# Caenorhabditis elegans hsp-75 (Heat Shock Protein)

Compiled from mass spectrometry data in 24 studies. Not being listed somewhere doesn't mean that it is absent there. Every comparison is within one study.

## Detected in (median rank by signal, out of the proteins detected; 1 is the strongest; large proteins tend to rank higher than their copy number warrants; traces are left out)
young adult: #470 of 4900 (3 studies, 450 to 660)
whole animal: #720 of 4700 (4 studies, 570 to 1200)
larva: #660 of 3300 (1 study)
gonad: #730 of 2500 (1 study)
whole organism: #1100 of 4500 (5 studies, 920 to 1600)
whole body: #1300 of 5100 (5 studies, 540 to 1800)
germline: #490 of 720 (1 study)
dauer larva: #1000 of 3100 (1 study)
intestine: #960 of 2100 (1 study)
adult worm: #1200 of 2100 (1 study)
L4 larva: #1100 of 1700 (1 study)

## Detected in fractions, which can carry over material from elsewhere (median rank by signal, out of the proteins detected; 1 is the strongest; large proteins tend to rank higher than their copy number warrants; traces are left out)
whole animal, insoluble fraction: #490 of 3900 (1 study)
whole-animal lysate, insoluble fraction: #750 of 2700 (1 study)

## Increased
whole daf-2(e1370) mutant Caenorhabditis elegans larvae; L3 larvae (exiting dauer) vs dauer larvae: 2.2-fold (n=3)

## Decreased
single whole adult Caenorhabditis elegans worms; adult day 10 vs adult day 1: 1.6-fold (n=10)
single whole adult Caenorhabditis elegans worms; adult day 5 vs adult day 1: 2.1-fold (n=11)
insoluble protein aggregates from Caenorhabditis elegans; day 6 vs day 0, wild type: 2.6-fold (n=3)
whole adult C. elegans worms; day 15 vs day 1 of adulthood, wild type: 1.5-fold (n=4)